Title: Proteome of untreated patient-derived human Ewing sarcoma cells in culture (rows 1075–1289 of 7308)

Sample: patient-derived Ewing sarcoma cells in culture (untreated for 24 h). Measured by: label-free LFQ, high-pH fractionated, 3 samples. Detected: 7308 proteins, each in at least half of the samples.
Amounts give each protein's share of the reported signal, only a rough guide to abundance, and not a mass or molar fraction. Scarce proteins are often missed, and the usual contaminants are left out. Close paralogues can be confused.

- DPP7 – Dipeptidyl peptidase 2	140 ppm
- HTT – Huntingtin	140 ppm
- DDOST – Dolichyl-diphosphooligosaccharide--protein glycosyltransferase 48 kDa subunit	140 ppm
- SNRPD1 – Small nuclear ribonucleoprotein Sm D1	140 ppm
- APRT – Adenine phosphoribosyltransferase	140 ppm
- NDUFS3 – NADH dehydrogenase [ubiquinone] iron-sulfur protein 3, mitochondrial	140 ppm
- GNPDA1 – Glucosamine-6-phosphate deaminase 1	140 ppm
- FUBP3 – Far upstream element-binding protein 3	140 ppm
- COPS2 – COP9 signalosome complex subunit 2	140 ppm
- PRKACA – cAMP-dependent protein kinase catalytic subunit alpha	140 ppm
- PTPN1 – Tyrosine-protein phosphatase non-receptor type 1	140 ppm
- RPL24 – Large ribosomal subunit protein eL24	140 ppm
- NDFIP1 – NEDD4 family-interacting protein 1	140 ppm
- PAFAH1B1 – Platelet-activating factor acetylhydrolase IB subunit beta	140 ppm
- TBCD – Tubulin-specific chaperone D	140 ppm
- DTYMK – Thymidylate kinase	140 ppm
- THOP1 – Thimet oligopeptidase	140 ppm
- MYL12A/MYL12B/MYL9 – Myosin regulatory light chain 12A	140 ppm
- PDXDC1 – Pyridoxal-dependent decarboxylase domain-containing protein 1	140 ppm
- SRI – Sorcin	140 ppm
- GNA11 – Guanine nucleotide-binding protein subunit alpha-11	140 ppm
- BLVRA – Biliverdin reductase A	140 ppm
- FERMT2 – Fermitin family homolog 2	140 ppm
- PSMD8 – 26S proteasome non-ATPase regulatory subunit 8	140 ppm
- MAGOHB – Protein mago nashi homolog 2	140 ppm
- FAS – Tumor necrosis factor receptor superfamily member 6	140 ppm
- SMAP – Small acidic protein	140 ppm
- ETFB – Electron transfer flavoprotein subunit beta	140 ppm
- CD109 – CD109 antigen	140 ppm
- RTN3 – Reticulon-3	140 ppm
- CNMD – Leukocyte cell-derived chemotaxin 1	140 ppm
- ERP44 – Endoplasmic reticulum resident protein 44	140 ppm
- SLIRP – SRA stem-loop-interacting RNA-binding protein, mitochondrial	140 ppm
- SYMPK – Symplekin	140 ppm
- COPG2 – Coatomer subunit gamma-2	140 ppm
- EIF3H – Eukaryotic translation initiation factor 3 subunit H	140 ppm
- TSPAN13 – Tetraspanin-13	140 ppm
- SNRPB2 – U2 small nuclear ribonucleoprotein B''	140 ppm
- SNRPD3 – Small nuclear ribonucleoprotein Sm D3	140 ppm
- NDUFV1 – NADH dehydrogenase [ubiquinone] flavoprotein 1, mitochondrial	140 ppm
- NDUFA9 – NADH dehydrogenase [ubiquinone] 1 alpha subcomplex subunit 9, mitochondrial	140 ppm
- TOMM70 – Mitochondrial import receptor subunit TOM70	130 ppm
- OSBP – Oxysterol-binding protein 1	130 ppm
- SCFD1 – Sec1 family domain-containing protein 1	130 ppm
- DLAT – Dihydrolipoyllysine-residue acetyltransferase component of pyruvate dehydrogenase complex, mitochondrial	130 ppm
- SMS – Spermine synthase	130 ppm
- PSIP1 – PC4 and SFRS1-interacting protein	130 ppm
- METAP1 – Methionine aminopeptidase 1	130 ppm
- TRMT112 – Multifunctional methyltransferase subunit TRM112-like protein	130 ppm
- SERPINB13 – Serpin B13	130 ppm
- SZT2 – KICSTOR complex protein SZT2	130 ppm
- PGM2 – Phosphopentomutase	130 ppm
- AFG3L2 – Mitochondrial inner membrane m-AAA protease component AFG3L2	130 ppm
- VPS4B – Vacuolar protein sorting-associated protein 4B	130 ppm
- FAM114A2 – Protein FAM114A2	130 ppm
- CUL3 – Cullin-3	130 ppm
- ARPC2 – Actin-related protein 2/3 complex subunit 2	130 ppm
- NIT2 – Omega-amidase NIT2	130 ppm
- GPS1 – COP9 signalosome complex subunit 1	130 ppm
- PEPD – Xaa-Pro dipeptidase	130 ppm
- EIF3E – Eukaryotic translation initiation factor 3 subunit E	130 ppm
- OXCT1 – Succinyl-CoA:3-ketoacid coenzyme A transferase 1, mitochondrial	130 ppm
- SDHB – Succinate dehydrogenase [ubiquinone] iron-sulfur subunit, mitochondrial	130 ppm
- CAV2 – Caveolin-2	130 ppm
- NAMPT – Nicotinamide phosphoribosyltransferase	130 ppm
- PAM – Peptidyl-glycine alpha-amidating monooxygenase	130 ppm
- PPIH – Peptidyl-prolyl cis-trans isomerase H	130 ppm
- DNAJC13 – DnaJ homolog subfamily C member 13	130 ppm
- AP2A2 – AP-2 complex subunit alpha-2	130 ppm
- TBC1D15 – TBC1 domain family member 15	130 ppm
- ABHD6 – Monoacylglycerol lipase ABHD6	130 ppm
- DBNL – Drebrin-like protein	130 ppm
- PMPCA – Mitochondrial-processing peptidase subunit alpha	130 ppm
- EIF5B – Eukaryotic translation initiation factor 5B	130 ppm
- PNN – Pinin	130 ppm
- PTGR1 – Prostaglandin reductase 1	130 ppm
- GSN – Gelsolin	130 ppm
- POLR2A – DNA-directed RNA polymerase II subunit RPB1	130 ppm
- RPL29 – Large ribosomal subunit protein eL29	130 ppm
- AIP – AH receptor-interacting protein	130 ppm
- AGL – Glycogen debranching enzyme	130 ppm
- TMED7 – Transmembrane emp24 domain-containing protein 7	130 ppm
- DPY30 – Protein dpy-30 homolog	130 ppm
- LAMTOR1 – Ragulator complex protein LAMTOR1	130 ppm
- CPSF6 – Cleavage and polyadenylation specificity factor subunit 6	130 ppm
- PPID – Peptidyl-prolyl cis-trans isomerase D	130 ppm
- EEF1E1 – Eukaryotic translation elongation factor 1 epsilon-1	130 ppm
- SMARCA4 – SWI/SNF-related matrix-associated actin-dependent regulator of chromatin subfamily A member 4	130 ppm
- RAP1GDS1 – Rap1 GTPase-GDP dissociation stimulator 1	130 ppm
- ATXN10 – Ataxin-10	130 ppm
- MMP14 – Matrix metalloproteinase-14	130 ppm
- WDR77 – Methylosome protein WDR77	130 ppm
- TWF1 – Twinfilin-1	130 ppm
- HOOK1 – Protein Hook homolog 1	130 ppm
- LRP6 – Low-density lipoprotein receptor-related protein 6	130 ppm
- AIMP2 – Aminoacyl tRNA synthase complex-interacting multifunctional protein 2	130 ppm
- MTCH2 – Mitochondrial carrier homolog 2	130 ppm
- IGF2BP3 – Insulin-like growth factor 2 mRNA-binding protein 3	130 ppm
- WDFY1 – WD repeat and FYVE domain-containing protein 1	130 ppm
- CAPZA2 – F-actin-capping protein subunit alpha-2	130 ppm
- ADAM10 – Disintegrin and metalloproteinase domain-containing protein 10	120 ppm
- PPP2R5D – Serine/threonine-protein phosphatase 2A 56 kDa regulatory subunit delta isoform	120 ppm
- CTBP1 – C-terminal-binding protein 1	120 ppm
- LRPAP1 – Alpha-2-macroglobulin receptor-associated protein	120 ppm
- EPS15 – Epidermal growth factor receptor substrate 15	120 ppm
- VPS29 – Vacuolar protein sorting-associated protein 29	120 ppm
- DDX23 – Probable ATP-dependent RNA helicase DDX23	120 ppm
- SNRNP40 – U5 small nuclear ribonucleoprotein 40 kDa protein	120 ppm
- TECR – Very-long-chain enoyl-CoA reductase	120 ppm
- SMG1 – Serine/threonine-protein kinase SMG1	120 ppm
- UBE2K – Ubiquitin-conjugating enzyme E2 K	120 ppm
- FAM98B – Protein FAM98B	120 ppm
- REEP5 – Receptor expression-enhancing protein 5	120 ppm
- BRIX1 – Ribosome biogenesis protein BRX1 homolog	120 ppm
- AP1M1 – AP-1 complex subunit mu-1	120 ppm
- RCN2 – Reticulocalbin-2	120 ppm
- NUP205 – Nuclear pore complex protein Nup205	120 ppm
- SON – Protein SON	120 ppm
- SNW1 – SNW domain-containing protein 1	120 ppm
- ADK – Adenosine kinase	120 ppm
- CUL4B – Cullin-4B	120 ppm
- SRPRA – Signal recognition particle receptor subunit alpha	120 ppm
- BCAT1 – Branched-chain-amino-acid aminotransferase, cytosolic	120 ppm
- GRHPR – Glyoxylate reductase/hydroxypyruvate reductase	120 ppm
- PCNP – PEST proteolytic signal-containing nuclear protein	120 ppm
- ME2 – NAD-dependent malic enzyme, mitochondrial	120 ppm
- ZC3HAV1 – Zinc finger CCCH-type antiviral protein 1	120 ppm
- PFN2 – Profilin	120 ppm
- GET3 – ATPase GET3	120 ppm
- EIF4A2 – Eukaryotic initiation factor 4A-II	120 ppm
- TTLL12 – Tubulin--tyrosine ligase-like protein 12	120 ppm
- ROCK1 – Rho-associated protein kinase 1	120 ppm
- GORASP2 – Golgi reassembly-stacking protein 2	120 ppm
- OPA1 – Dynamin-like GTPase OPA1, mitochondrial	120 ppm
- CYRIB – CYFIP-related Rac1 interactor B	120 ppm
- SOD2 – Superoxide dismutase [Mn], mitochondrial	120 ppm
- CSNK2B – Casein kinase II subunit beta	120 ppm
- GLRX3 – Glutaredoxin-3	120 ppm
- SNU13 – NHP2-like protein 1	120 ppm
- DYNC1LI2 – Cytoplasmic dynein 1 light intermediate chain 2	120 ppm
- HSPBP1 – Hsp70-binding protein 1	120 ppm
- NUP160 – Nuclear pore complex protein Nup160	120 ppm
- FAF2 – FAS-associated factor 2	120 ppm
- FLNB – Filamin-B	120 ppm
- NIP7 – 60S ribosome subunit biogenesis protein NIP7 homolog	120 ppm
- HSD17B2 – 17-beta-hydroxysteroid dehydrogenase type 2	120 ppm
- QARS1 – Glutamine--tRNA ligase	120 ppm
- MACROH2A2 – Core histone macro-H2A.2	120 ppm
- PYCR1 – Pyrroline-5-carboxylate reductase 1, mitochondrial	120 ppm
- ARF5 – ADP-ribosylation factor 5	120 ppm
- PABPN1 – Polyadenylate-binding protein 2	120 ppm
- SF3B5 – Splicing factor 3B subunit 5	120 ppm
- SWAP70 – Switch-associated protein 70	120 ppm
- EIF6 – Eukaryotic translation initiation factor 6	120 ppm
- GOT1 – Aspartate aminotransferase, cytoplasmic	120 ppm
- ELP1 – Elongator complex protein 1	120 ppm
- ATXN2 – Ataxin-2	120 ppm
- MOGS – Mannosyl-oligosaccharide glucosidase	120 ppm
- RALA – Ras-related protein Ral-A	120 ppm
- DAZAP1 – DAZ-associated protein 1	120 ppm
- SUB1 – Activated RNA polymerase II transcriptional coactivator p15	120 ppm
- ZBTB8OS – Protein archease	120 ppm
- LRIG1 – Leucine-rich repeats and immunoglobulin-like domains protein 1	120 ppm
- NUP133 – Nuclear pore complex protein Nup133	120 ppm
- SNX6 – Sorting nexin-6	120 ppm
- TJP1 – Tight junction protein 1	120 ppm
- NAA50 – N-alpha-acetyltransferase 50	120 ppm
- RPL39P5/RPL39 – Putative ribosomal protein eL39-like 5	120 ppm
- ARID1A – AT-rich interactive domain-containing protein 1A	110 ppm
- RPL36A – Large ribosomal subunit protein eL42	110 ppm
- PFDN5 – Prefoldin subunit 5	110 ppm
- NDUFV2 – NADH dehydrogenase [ubiquinone] flavoprotein 2, mitochondrial	110 ppm
- MYEF2 – Myelin expression factor 2	110 ppm
- ATP6V1C1 – V-type proton ATPase subunit C 1	110 ppm
- SPRY4 – Protein sprouty homolog 4	110 ppm
- CSNK2A1/CSNK2A3 – Casein kinase II subunit alpha	110 ppm
- NAXE – NAD(P)H-hydrate epimerase	110 ppm
- RTN1 – Reticulon-1	110 ppm
- TKFC – Triokinase/FMN cyclase	110 ppm
- DNMT1 – DNA (cytosine-5)-methyltransferase 1	110 ppm
- ATP5PF – ATP synthase peripheral stalk subunit F6, mitochondrial	110 ppm
- FKBP10 – Peptidyl-prolyl cis-trans isomerase FKBP10	110 ppm
- UBE2D3 – Ubiquitin-conjugating enzyme E2 D3	110 ppm
- NOP2 – 28S rRNA (cytosine(4447)-C(5))-methyltransferase	110 ppm
- TUBB2B – Tubulin beta-2B chain	110 ppm
- DDR2 – Discoidin domain-containing receptor 2	110 ppm
- SNAP23 – Synaptosomal-associated protein 23	110 ppm
- P3H1 – Prolyl 3-hydroxylase 1	110 ppm
- CAPN1 – Calpain-1 catalytic subunit	110 ppm
- USP10 – Ubiquitin carboxyl-terminal hydrolase 10	110 ppm
- CALCOCO1 – Calcium-binding and coiled-coil domain-containing protein 1	110 ppm
- PFDN1 – Prefoldin subunit 1	110 ppm
- ANP32E – Acidic leucine-rich nuclear phosphoprotein 32 family member E	110 ppm
- QTRT2 – Queuine tRNA-ribosyltransferase accessory subunit 2	110 ppm
- VAT1L – Synaptic vesicle membrane protein VAT-1 homolog-like	110 ppm
- TMX3 – Protein disulfide-isomerase TMX3	110 ppm
- PDS5A – Sister chromatid cohesion protein PDS5 homolog A	110 ppm
- CAVIN1 – Caveolae-associated protein 1	110 ppm
- USP15 – Ubiquitin carboxyl-terminal hydrolase 15	110 ppm
- CLINT1 – Clathrin interactor 1	110 ppm
- HNRNPH2 – Heterogeneous nuclear ribonucleoprotein H2	110 ppm
- SPARC – SPARC	110 ppm
- NCKAP1 – Nck-associated protein 1	110 ppm
- RNF213 – E3 ubiquitin-protein ligase RNF213	110 ppm
- SUGT1 – Protein SGT1 homolog	110 ppm
- ARPC4 – Actin-related protein 2/3 complex subunit 4	110 ppm
- EIF2A – Eukaryotic translation initiation factor 2A	110 ppm
- DHCR24 – Delta(24)-sterol reductase	110 ppm
- VAPB – Vesicle-associated membrane protein-associated protein B/C	110 ppm
- MMP1 – Interstitial collagenase	110 ppm
- HSD17B11 – Estradiol 17-beta-dehydrogenase 11	110 ppm
- PGLS – 6-phosphogluconolactonase	110 ppm
- TOLLIP – Toll-interacting protein	110 ppm
- CDK1 – Cyclin-dependent kinase 1	110 ppm
- RO60 – RNA-binding protein RO60	110 ppm